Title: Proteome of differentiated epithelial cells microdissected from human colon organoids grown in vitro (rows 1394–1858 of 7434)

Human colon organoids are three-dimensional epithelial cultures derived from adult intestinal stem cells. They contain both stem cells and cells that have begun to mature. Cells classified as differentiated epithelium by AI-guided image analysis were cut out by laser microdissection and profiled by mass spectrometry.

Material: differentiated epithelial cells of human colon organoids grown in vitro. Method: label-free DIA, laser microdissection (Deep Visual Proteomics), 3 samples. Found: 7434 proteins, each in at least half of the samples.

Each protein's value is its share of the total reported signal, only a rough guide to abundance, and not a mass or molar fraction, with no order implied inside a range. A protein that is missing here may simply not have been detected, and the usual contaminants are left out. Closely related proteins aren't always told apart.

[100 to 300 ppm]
Abl interactor 1 (ABI1); Aminoacylase-1 (ACY1); Double-stranded RNA-specific adenosine deaminase (ADAR); ADP-ribosylation factor-like protein 1 (ARL1); V-type proton ATPase subunit G 1 (ATP6V1G1); Calumenin (CALU); Cysteine--tRNA ligase, cytoplasmic (CARS1); Choline dehydrogenase, mitochondrial (CHDH); Cytochrome c oxidase subunit 7A2-like, mitochondrial (COX7A2L); Protein CutA (CUTA); Dynamin-1-like protein (DNM1L); Dynein light chain roadblock-type 1 (DYNLRB1); Eukaryotic translation initiation factor 5B (EIF5B); Exocyst complex component 4 (EXOC4); Coagulation factor XIII A chain (F13A1); ATPase GET3 (GET3); Glia maturation factor beta (GMFB).
Golgin subfamily B member 1 (GOLGB1); Haloacid dehalogenase-like hydrolase domain-containing protein 3 (HDHD3); Membrane-bound acylglycerophosphatidylinositol O-acyltransferase MBOAT7 (MBOAT7); Mevalonate kinase (MVK); Nck-associated protein 1 (NCKAP1); NADH dehydrogenase [ubiquinone] 1 beta subcomplex subunit 3 (NDUFB3); Deaminated glutathione amidase (NIT1); 28S rRNA (cytosine(4447)-C(5))-methyltransferase (NOP2); Serine/threonine-protein kinase PAK 1 (PAK1); Pecanex-like protein 4 (PCNX4); [Pyruvate dehydrogenase (acetyl-transferring)] kinase isozyme 3, mitochondrial (PDK3); Prefoldin subunit 6 (PFDN6); Phosphopentomutase (PGM2); Phosphoacetylglucosamine mutase (PGM3); Pinin (PNN); DNA polymerase alpha catalytic subunit (POLA1); Protein phosphatase 1 regulatory subunit 1B (PPP1R1B).
Ribose-phosphate pyrophosphokinase 2 (PRPS2); Proline-rich protein 15 (PRR15); 26S proteasome non-ATPase regulatory subunit 9 (PSMD9); Proteasome activator complex subunit 3 (PSME3); Histone-binding protein RBBP4 (RBBP4); RNA transcription, translation and transport factor protein (RTRAF); Scaffold attachment factor B1 (SAFB); Histone deacetylase complex subunit SAP18 (SAP18); Scavenger receptor class B member 1 (SCARB1); Protein transport protein Sec16A (SEC16A); U1 small nuclear ribonucleoprotein A (SNRPA); Serine/arginine-rich splicing factor 10 (SRSF10); Tight junction protein ZO-3 (TJP3); Translation machinery-associated protein 7 (TMA7); Transmembrane protein 33 (TMEM33); 182 kDa tankyrase-1-binding protein (TNKS1BP1); Tripeptidyl-peptidase 2 (TPP2).
Thioredoxin domain-containing protein 12 (TXNDC12); Vacuolar protein sorting-associated protein 33B (VPS33B).

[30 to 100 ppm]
Acetyl-CoA carboxylase 1 (ACACA); Complex I assembly factor ACAD9, mitochondrial (ACAD9); Short/branched chain specific acyl-CoA dehydrogenase, mitochondrial (ACADSB); Acyl-coenzyme A thioesterase 11 (ACOT11); Acyl-coenzyme A thioesterase 13 (ACOT13); Medium-chain acyl-CoA ligase ACSF2, mitochondrial (ACSF2); Long-chain-fatty-acid--CoA ligase 4 (ACSL4); Actin-like protein 6A (ACTL6A); Disintegrin and metalloproteinase domain-containing protein 10 (ADAM10); Adenosine kinase (ADK); Proteasomal ubiquitin receptor ADRM1 (ADRM1); Afadin (AFDN); Glycogen debranching enzyme (AGL); Guanidino acid hydrolase, mitochondrial (AGMAT); 1-acyl-sn-glycerol-3-phosphate acyltransferase beta (AGPAT2); 1-acyl-sn-glycerol-3-phosphate acyltransferase epsilon (AGPAT5); Aminoacyl tRNA synthase complex-interacting multifunctional protein 2 (AIMP2); Adenylate kinase 9 (AK9); A-kinase anchor protein 1, mitochondrial (AKAP1).
Annexin A13 (ANXA13); AP-3 complex subunit beta-1 (AP3B1); AP-3 complex subunit delta-1 (AP3D1); AP-3 complex subunit sigma-1 (AP3S1); Rho GTPase-activating protein 18 (ARHGAP18); AT-rich interactive domain-containing protein 3B (ARID3B); Beta-arrestin-1 (ARRB1); Ankyrin repeat and SOCS box protein 15 (ASB15); Asparagine synthetase [glutamine-hydrolyzing] (ASNS); Atlastin-3 (ATL3); V-type proton ATPase subunit S1 (ATP6AP1); V-type proton ATPase subunit E 1 (ATP6V1E1); BAR/IMD domain-containing adapter protein 2-like 1 (BAIAP2L1); Apoptosis regulator BAX (BAX); Breast carcinoma-amplified sequence 1 (BCAS1); Pre-mRNA-splicing factor SPF27 (BCAS2); Bcl-2-like protein 2 (BCL2L2); Bleomycin hydrolase (BLMH); Golgi-resident adenosine 3',5'-bisphosphate 3'-phosphatase (BPNT2).
Protein BRICK1 (BRK1); Transcription factor BTF3 (BTF3); Transcription factor BTF3 homolog 4 (BTF3L4); eIF5-mimic protein 1 (BZW2); Ester hydrolase C11orf54 (C11orf54); Carbonic anhydrase 12 (CA12); Carbonic anhydrase 2 (CA2); Calcium-binding protein 39 (CAB39); Calretinin (CALB2); Calcium-regulated heat-stable protein 1 (CARHSP1); F-actin-uncapping protein LRRC16A (CARMIL1); Probable cysteine--tRNA ligase, mitochondrial (CARS2); Peripheral plasma membrane protein CASK (CASK); Caspase-3 (CASP3); Caspase-6 (CASP6); PAT complex subunit CCDC47 (CCDC47); Coiled-coil domain-containing protein 6 (CCDC6); Coiled-coil domain-containing protein 88B (CCDC88B); Membrane cofactor protein (CD46).
Leukocyte surface antigen CD47 (CD47); Cell division cycle 5-like protein (CDC5L); Cyclin-dependent kinase 1 (CDK1); Cyclin-dependent kinase 11B (CDK11B); CDK5 regulatory subunit-associated protein 3 (CDK5RAP3); Chromodomain-helicase-DNA-binding protein 4 (CHD4); Calcium homeostasis endoplasmic reticulum protein (CHERP); Anamorsin (CIAPIN1); Calcium and integrin-binding protein 1 (CIB1); Cold-inducible RNA-binding protein (CIRBP); CAP-Gly domain-containing linker protein 2 (CLIP2); Calponin-2 (CNN2); CCR4-NOT transcription complex subunit 1 (CNOT1); Bifunctional coenzyme A synthase (COASY); Collagen alpha-1(XII) chain (COL12A1); Ubiquinone biosynthesis protein COQ9, mitochondrial (COQ9); Coronin-2A (CORO2A); Coronin-7 (CORO7); Coactosin-like protein (COTL1).
Cytochrome c oxidase subunit 7C, mitochondrial (COX7C); Carboxypeptidase D (CPD); Oxygen-dependent coproporphyrinogen-III oxidase, mitochondrial (CPOX); Cleavage and polyadenylation specificity factor subunit 1 (CPSF1); Casein kinase I isoform alpha (CSNK1A1); Casein kinase II subunit alpha (CSNK2A1); Casein kinase II subunit beta (CSNK2B); CYFIP-related Rac1 interactor B (CYRIB); Cysteine-rich and transmembrane domain-containing protein 1 (CYSTM1); Small ribosomal subunit protein mS29 (DAP3); Decorin (DCN); Dynactin subunit 1 (DCTN1); L-xylulose reductase (DCXR); Putative hydrolase DDAH2 (DDAH2); Epithelial discoidin domain-containing receptor 1 (DDR1); DDRGK domain-containing protein 1 (DDRGK1); ATP-dependent RNA helicase DDX18 (DDX18); Probable ATP-dependent RNA helicase DDX23 (DDX23); Probable ATP-dependent RNA helicase DDX6 (DDX6).
Peroxisomal 2,4-dienoyl-CoA reductase [(3E)-enoyl-CoA-producing] (DECR2); Density-regulated protein (DENR); Derlin-1 (DERL1); Protein diaphanous homolog 1 (DIAPH1); H/ACA ribonucleoprotein complex subunit DKC1 (DKC1); DnaJ homolog subfamily A member 1 (DNAJA1); DnaJ homolog subfamily B member 11 (DNAJB11); DnaJ homolog subfamily C member 8 (DNAJC8); 5-hydroxymethyl-dUMP N-hydrolase (DNPH1); Dipeptidyl peptidase 3 (DPP3); Protein dpy-30 homolog (DPY30); Cytoplasmic dynein 1 light intermediate chain 1 (DYNC1LI1); Proteasome adapter and scaffold protein ECM29 (ECPAS); Eukaryotic translation elongation factor 1 epsilon-1 (EEF1E1); Eukaryotic translation initiation factor 1A, Y-chromosomal (EIF1AY/EIF1AX); Eukaryotic translation initiation factor 2A (EIF2A); Translation initiation factor eIF2B subunit epsilon (EIF2B5); EARP and GARP complex-interacting protein 1 (EIPR1); Elongin-C (ELOC).
ER membrane protein complex subunit 1 (EMC1); Alpha-endosulfine (ENSA); Band 4.1-like protein 1 (EPB41L1); Epidermal growth factor receptor substrate 15-like 1 (EPS15L1); DNA excision repair protein ERCC-6-like 2 (ERCC6L2); Ergosterol biosynthetic protein 28 homolog (ERG28); Extended synaptotagmin-2 (ESYT2); Electron transfer flavoprotein-ubiquinone oxidoreductase, mitochondrial (ETFDH); Envoplakin (EVPL); Protein FAM136A (FAM136A); Protein FAM83H (FAM83H); Adrenodoxin, mitochondrial (FDX1); Fibroblast growth factor-binding protein 1 (FGFBP1); Peptidyl-prolyl cis-trans isomerase FKBP9 (FKBP9); Flotillin-1 (FLOT1); Flotillin-2 (FLOT2); 4-galactosyl-N-acetylglucosaminide 3-alpha-L-fucosyltransferase FUT6 (FUT6); Cyclin-G-associated kinase (GAK); Polypeptide N-acetylgalactosaminyltransferase 1 (GALNT1).
Polypeptide N-acetylgalactosaminyltransferase 12 (GALNT12); Polypeptide N-acetylgalactosaminyltransferase 2 (GALNT2); H/ACA ribonucleoprotein complex subunit 1 (GAR1); Glutaryl-CoA dehydrogenase, mitochondrial (GCDH); Growth hormone-inducible transmembrane protein (GHITM); PDZ domain-containing protein GIPC1 (GIPC1); Glutaredoxin-1 (GLRX); Glutaminase kidney isoform, mitochondrial (GLS); Bifunctional UDP-N-acetylglucosamine 2-epimerase/N-acetylmannosamine kinase (GNE); Guanine nucleotide-binding protein-like 3 (GNL3); G-rich sequence factor 1 (GRSF1); Glutathione S-transferase Mu 3 (GSTM3); GTP-binding protein 4 (GTPBP4); Histone H1.10 (H1-10); Holocytochrome c-type synthase (HCCS); Host cell factor 1 (HCFC1); Heme-binding protein 1 (HEBP1); Beta-hexosaminidase subunit beta (HEXB); 3-hydroxyisobutyrate dehydrogenase, mitochondrial (HIBADH).
HLA class I histocompatibility antigen, C alpha chain (HLA-C); Signal peptide peptidase (HM13); Histamine N-methyltransferase (HNMT); Histidine-rich glycoprotein (HRG); Estradiol 17-beta-dehydrogenase 11 (HSD17B11); (3R)-3-hydroxyacyl-CoA dehydrogenase (HSD17B8); Protein HTATIP2 (HTATIP2); Isocitrate dehydrogenase [NAD] subunit beta, mitochondrial (IDH3B); Isocitrate dehydrogenase [NAD] subunit gamma, mitochondrial (IDH3G); Insulin-like growth factor 2 mRNA-binding protein 3 (IGF2BP3); Insulin-like growth factor-binding protein 2 (IGFBP2); Immunoglobulin lambda-like polypeptide 5 (IGLL5); Integrin-linked kinase-associated serine/threonine phosphatase 2C (ILKAP); 2-hydroxyacyl-CoA lyase 2 (ILVBL); U3 small nucleolar ribonucleoprotein protein IMP4 (IMP4); Importin-4 (IPO4); Importin-5 (IPO5); Importin-7 (IPO7); Ras GTPase-activating-like protein IQGAP2 (IQGAP2).
Interferon regulatory factor 2-binding protein 2 (IRF2BP2); Integral membrane protein 2C (ITM2C); Inositol-tetrakisphosphate 1-kinase (ITPK1); Inositol 1,4,5-trisphosphate-gated calcium channel ITPR3 (ITPR3); Isovaleryl-CoA dehydrogenase, mitochondrial (IVD); Immunoglobulin J chain (JCHAIN); BTB/POZ domain-containing protein KCTD14 (KCTD14); Uncharacterized protein KIAA2013 (KIAA2013); Kinesin-like protein KIF13B (KIF13B); Lysosome-associated membrane glycoprotein 1 (LAMP1); La-related protein 1 (LARP1); Endoplasmic reticulum junction formation protein lunapark (LNPK); Lysophosphatidylcholine acyltransferase 2 (LPCAT2); Leucine-rich repeat-containing protein 1 (LRRC1); U6 snRNA-associated Sm-like protein LSm4 (LSM4); U6 snRNA-associated Sm-like protein LSm7 (LSM7); Lymphocyte-specific protein 1 (LSP1); Luc7-like protein 3 (LUC7L3); Core histone macro-H2A.2 (MACROH2A2).
Protein mago nashi homolog (MAGOH); Mesencephalic astrocyte-derived neurotrophic factor (MANF); Dual specificity mitogen-activated protein kinase kinase 1 (MAP2K1); Serine/threonine-protein kinase MARK2 (MARK2); Methylcrotonoyl-CoA carboxylase beta chain, mitochondrial (MCCC2); DNA replication licensing factor MCM2 (MCM2); Malignant T-cell-amplified sequence 1 (MCTS1); Methionine aminopeptidase 1 (METAP1); Glutathione S-transferase 3, mitochondrial (MGST3); Misshapen-like kinase 1 (MINK1); Corrinoid adenosyltransferase MMAB (MMAB); MOB kinase activator 1A (MOB1A); Myelin protein zero-like protein 1 (MPZL1); Large ribosomal subunit protein bL20m (MRPL20); Large ribosomal subunit protein mL37 (MRPL37); Large ribosomal subunit protein mL38 (MRPL38); Large ribosomal subunit protein mL40 (MRPL40); Large ribosomal subunit protein mL43 (MRPL43); Large ribosomal subunit protein uL29m (MRPL47).
Large ribosomal subunit protein mL49 (MRPL49); Small ribosomal subunit protein bS16m (MRPS16); Small ribosomal subunit protein uS2m (MRPS2); Small ribosomal subunit protein mS22 (MRPS22); Small ribosomal subunit protein mS23 (MRPS23); Small ribosomal subunit protein uS3m (MRPS24); Ribosome-recycling factor, mitochondrial (MRRF); Metastasis-associated protein MTA2 (MTA2); Monofunctional C1-tetrahydrofolate synthase, mitochondrial (MTHFD1L); Bifunctional methylenetetrahydrofolate dehydrogenase/cyclohydrolase, mitochondrial (MTHFD2); Myotubularin-related protein 11 (MTMR11); Exosome RNA helicase MTR4 (MTREX); Mucin-like protein 1 (MUCL1); Interferon-induced GTP-binding protein Mx1 (MX1); Myb-binding protein 1A (MYBBP1A); c-Myc-binding protein (MYCBP); Myosin-10 (MYH10); Unconventional myosin-Ie (MYO1E); Unconventional myosin-Vb (MYO5B).
Glutamine-dependent NAD(+) synthetase (NADSYN1); Gamma-soluble NSF attachment protein (NAPG); RNA cytidine acetyltransferase (NAT10); NAD(P)H-hydrate epimerase (NAXE); NADH dehydrogenase [ubiquinone] 1 alpha subcomplex subunit 5 (NDUFA5); NADH dehydrogenase [ubiquinone] 1 alpha subcomplex subunit 6 (NDUFA6); NADH dehydrogenase [ubiquinone] 1 alpha subcomplex subunit 7 (NDUFA7); NADH dehydrogenase [ubiquinone] 1 alpha subcomplex assembly factor 2 (NDUFAF2); NADH dehydrogenase [ubiquinone] 1 beta subcomplex subunit 5, mitochondrial (NDUFB5); NADH dehydrogenase [ubiquinone] iron-sulfur protein 2, mitochondrial (NDUFS2); NADH dehydrogenase [ubiquinone] iron-sulfur protein 4, mitochondrial (NDUFS4); NADH dehydrogenase [ubiquinone] iron-sulfur protein 7, mitochondrial (NDUFS7); Neuroplastin (NPTN); NSFL1 cofactor p47 (NSFL1C); RNA cytosine C(5)-methyltransferase NSUN2 (NSUN2); 5'-nucleotidase domain-containing protein 1 (NT5DC1); ADP-sugar pyrophosphatase (NUDT5); Protein numb homolog (NUMB); Nuclear pore complex protein Nup107 (NUP107).
Nuclear pore complex protein Nup155 (NUP155); Nuclear pore complex protein Nup160 (NUP160); Nuclear pore complex protein Nup50 (NUP50); Nuclear transport factor 2 (NUTF2); Serine/threonine-protein kinase OSR1 (OXSR1); Polyadenylate-binding protein 4 (PABPC4); PEST proteolytic signal-containing nuclear protein (PCNP); Choline-phosphate cytidylyltransferase A (PCYT1A); Programmed cell death protein 5 (PDCD5); Pyruvate dehydrogenase protein X component, mitochondrial (PDHX); Prefoldin subunit 1 (PFDN1); Phosphatidylinositol transfer protein beta isoform (PITPNB); Phospholipase A-2-activating protein (PLAA); Pleckstrin homology domain-containing family A member 6 (PLEKHA6); Plasminogen receptor (KT) (PLGRKT); Perilipin-3 (PLIN3); Multifunctional procollagen lysine hydroxylase and glycosyltransferase LH3 (PLOD3); Mitochondrial-processing peptidase subunit beta (PMPCB); DNA-directed RNA polymerases I and III subunit RPAC2 (POLR1D).
Serum paraoxonase/arylesterase 1 (PON1); Phosphopantothenate--cysteine ligase (PPCS); Peptidyl-prolyl cis-trans isomerase F, mitochondrial (PPIF); Peptidyl-prolyl cis-trans isomerase H (PPIH); Serine/threonine-protein phosphatase PP1-gamma catalytic subunit (PPP1CC); Protein phosphatase 1 regulatory subunit 12A (PPP1R12A); Guanine nucleotide-exchange factor SEC12 (PREB); Proteasome subunit beta type-3 (PSMB3); Prostaglandin F2 receptor negative regulator (PTGFRN); Tyrosine-protein phosphatase non-receptor type 11 (PTPN11); Receptor-type tyrosine-protein phosphatase F (PTPRF); Receptor-type tyrosine-protein phosphatase kappa (PTPRK); Partner of Y14 and mago (PYM1); Dihydropteridine reductase (QDPR); Nicotinate-nucleotide pyrophosphorylase [carboxylating] (QPRT); Ras-related protein Rab-18 (RAB18); Ras-related protein Rab-1B (RAB1B); Ras-related protein Rab-21 (RAB21); Ras-related protein Rab-22A (RAB22A).
Ras-related protein Rab-35 (RAB35); Rab3 GTPase-activating protein non-catalytic subunit (RAB3GAP2); Ras-related protein Rab-5A (RAB5A); Geranylgeranyl transferase type-2 subunit alpha (RABGGTA); Double-strand-break repair protein rad21 homolog (RAD21); UV excision repair protein RAD23 homolog A (RAD23A); DNA repair protein RAD50 (RAD50); Ras-related protein Ral-B (RALB); E3 SUMO-protein ligase RanBP2 (RANBP2); Ran-binding protein 3 (RANBP3); Ran GTPase-activating protein 1 (RANGAP1); Ribonucleoprotein PTB-binding 1 (RAVER1); RNA-binding protein 3 (RBM3); RNA-binding protein 47 (RBM47); RNA-binding protein 4B (RBM4B); Reticulocalbin-2 (RCN2); N-acylglucosamine 2-epimerase (RENBP); Rho-related GTP-binding protein RhoG (RHOG); Mitochondrial Rho GTPase 2 (RHOT2).
E3 ubiquitin-protein transferase RMND5A (RMND5A); Rho-associated protein kinase 2 (ROCK2); Protein XRP2 (RP2); Replication protein A 32 kDa subunit (RPA2); Ribulose-phosphate 3-epimerase (RPE); Large ribosomal subunit protein eL42 (RPL36A); Small ribosomal subunit protein eS17 (RPS17); Phosphatidylinositol-3-phosphatase SAC1 (SACM1L); SUMO-activating enzyme subunit 1 (SAE1); Specifically androgen-regulated gene protein (SARG); Spliceosome associated factor 3, U4/U6 recycling protein (SART3); Myotubularin-related protein 5 (SBF1); Saccharopine dehydrogenase-like oxidoreductase (SCCPDH); Sciellin (SCEL); Sodium channel and clathrin linker 1 (SCLT1); Protein scribble homolog (SCRIB); 45 kDa calcium-binding protein (SDF4); Protein transport protein Sec23B (SEC23B); Semaphorin-4B (SEMA4B).
Serpin H1 (SERPINH1); Splicing factor 3A subunit 2 (SF3A2); Splicing factor 3B subunit 4 (SF3B4); Splicing factor 3B subunit 6 (SF3B6); Sideroflexin-3 (SFXN3); Sphingosine-1-phosphate lyase 1 (SGPL1); Endophilin-B1 (SH3GLB1); Endophilin-B2 (SH3GLB2); Serine hydroxymethyltransferase, cytosolic (SHMT1); Protein Shroom3 (SHROOM3); Monocarboxylate transporter 4 (SLC16A3); Neutral amino acid transporter B(0) (SLC1A5); Mitochondrial dicarboxylate carrier (SLC25A10); Long-chain fatty acid transport protein 2 (SLC27A2); Proton-coupled zinc antiporter SLC30A1 (SLC30A1); Adenosine 3'-phospho 5'-phosphosulfate transporter 1 (SLC35B2); Large neutral amino acids transporter small subunit 1 (SLC7A5); SWI/SNF-related matrix-associated actin-dependent regulator of chromatin subfamily A member 5 (SMARCA5); SWI/SNF complex subunit SMARCC2 (SMARCC2).
SWI/SNF-related matrix-associated actin-dependent regulator of chromatin subfamily D member 2 (SMARCD2); Structural maintenance of chromosomes protein 1A (SMC1A); Structural maintenance of chromosomes protein 3 (SMC3); Cyclic GMP-AMP phosphodiesterase SMPDL3A (SMPDL3A); Synaptosomal-associated protein 23 (SNAP23); Sorting nexin-3 (SNX3); Kunitz-type protease inhibitor 2 (SPINT2); Spermidine synthase (SRM); Signal recognition particle receptor subunit alpha (SRPRA); Serine/arginine repetitive matrix protein 1 (SRRM1); Signal transducer and activator of transcription 1-alpha/beta (STAT1); STE20/SPS1-related proline-alanine-rich protein kinase (STK39); Syntaxin-12 (STX12); Syntaxin-4 (STX4); Syntaxin-binding protein 2 (STXBP2); Sulfotransferase 1A3 (SULT1A3/SULT1A4); Sulfotransferase 2B1 (SULT2B1); SUN domain-containing protein 2 (SUN2); Protein TANC1 (TANC1).
Tubulin-folding cofactor B (TBCB); Tubulin-specific chaperone C (TBCC); Transcription elongation factor A protein 1 (TCEA1); Treacle protein (TCOF1); Mitochondrial import inner membrane translocase subunit Tim8 B (TIMM8B); Tight junction protein 1 (TJP1); Talin-2 (TLN2); Transmembrane protein 11, mitochondrial (TMEM11); Transmembrane protein 205 (TMEM205); Transmembrane protein 43 (TMEM43); Thiol S-methyltransferase TMT1B (TMT1B); Transportin-3 (TNPO3); TOM1-like protein 2 (TOM1L2); DNA topoisomerase 2-beta (TOP2B); Torsin-1A-interacting protein 1 (TOR1AIP1); Quinone oxidoreductase PIG3 (TP53I3); Tumor protein D54 (TPD52L2); Thiopurine S-methyltransferase (TPMT); Translationally-controlled tumor protein (TPT1).
Trafficking protein particle complex subunit 3 (TRAPPC3); Elongation factor Ts, mitochondrial (TSFM); Tetraspanin-3 (TSPAN3); Tetratricopeptide repeat protein 13 (TTC13); Titin (TTN); Tubulin gamma-1 chain (TUBG1); Terminal uridylyltransferase 4 (TUT4); Terminal uridylyltransferase 7 (TUT7); SUMO-activating enzyme subunit 2 (UBA2); Ubiquitin-conjugating enzyme E2 K (UBE2K); Ubiquitin-conjugating enzyme E2 L3 (UBE2L3); (E3-independent) E2 ubiquitin-conjugating enzyme (UBE2O); Nucleolar transcription factor 1 (UBTF); Ubiquitin carboxyl-terminal hydrolase isozyme L5 (UCHL5); Ubiquitin-fold modifier-conjugating enzyme 1 (UFC1); Ubiquitin recognition factor in ER-associated degradation protein 1 (UFD1); UDP-glucuronosyltransferase 1A10 (UGT1A10); Uroporphyrinogen decarboxylase (UROD); Ubiquitin carboxyl-terminal hydrolase 10 (USP10).
Ubiquitin carboxyl-terminal hydrolase 9X (USP9X); Vesicle-associated membrane protein 5 (VAMP5); Vesicle-associated membrane protein 8 (VAMP8); Vacuolar protein-sorting-associated protein 25 (VPS25); Vacuolar protein-sorting-associated protein 36 (VPS36); von Willebrand factor A domain-containing protein 5A (VWA5A); von Willebrand factor A domain-containing protein 8 (VWA8); Tryptophan--tRNA ligase, cytoplasmic (WARS1); WW domain-binding protein 11 (WBP11); Synaptobrevin homolog YKT6 (YKT6); Zinc finger CCCH domain-containing protein 15 (ZC3H15); BUB3-interacting and GLEBS motif-containing protein ZNF207 (ZNF207); DBIRD complex subunit ZNF326 (ZNF326).